# SLC6A19, Sodium-dependent neutral amino acid transporter B(0)AT1 in Homo sapiens

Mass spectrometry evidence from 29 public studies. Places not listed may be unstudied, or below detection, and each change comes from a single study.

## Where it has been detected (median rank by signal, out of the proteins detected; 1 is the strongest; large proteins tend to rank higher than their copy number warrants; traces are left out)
jejunal mucosa [#340 of 6400 (1 study)]
small intestine epithelium [#280 of 890 (1 study)]
kidney tubules [#930 of 5000 (1 study)]
jejunal enterocytes [#1000 of 6200 (1 study)]
kidney cortex [#1100 of 4600 (2 studies, 1000 to 1100)]
kidney tubulointerstitium [#1300 of 6800 (1 study)]
amniotic fluid [#720 of 1700 (2 studies, 710 to 730)]
intestine [#840 of 2200 (1 study)]
urine [#940 of 2200 (3 studies, 490 to 1600)]
kidney [#1200 of 3600 (6 studies, 540 to 1600)]
intestinal organoid monolayers (Homo sapiens with microbial community) [#2900 of 6300 (1 study)]
Huh7 cells [#5300 of 9800 (3 studies, 5200 to 6200)]

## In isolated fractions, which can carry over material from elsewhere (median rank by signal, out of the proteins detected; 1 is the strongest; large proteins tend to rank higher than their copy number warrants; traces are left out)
amniotic fluid, extracellular vesicles [#59 of 3400 (3 studies, 11 to 130)]
urine, extracellular vesicles [#360 of 1700 (2 studies, 340 to 380)]

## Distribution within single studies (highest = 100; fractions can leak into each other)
MOLM-16 cells 100, K562 cells 11

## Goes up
polychromatophilic stage vs late basophilic stage — FACS-sorted erythroid cells from in vitro differentiation of human CD34+ hematopoietic stem and progenitor cells — 1.5-fold (n=4)
orthochromatic stage vs polychromatophilic stage — FACS-sorted erythroid cells from in vitro differentiation of human CD34+ hematopoietic stem and progenitor cells — 2.1-fold (n=4)
10 mM FAC vs untreated — human Huh7 hepatoma cells — 1.9-fold (n=4)
1 mM FAC with copper vs untreated — human Huh7 hepatoma cells — 1.5-fold (n=4)
10 mM FAC with copper vs untreated — human Huh7 hepatoma cells — 1.9-fold (n=4)

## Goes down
term vs second trimester gestation — extracellular vesicles isolated from human amniotic fluid — 14-fold (n=6)
chromophobe renal cell carcinoma tumour vs adjacent healthy kidney tissue — adjacent non-tumour kidney tissue from patients with chromophobe renal cell carcinoma — quantified only in healthy kidney (n=10)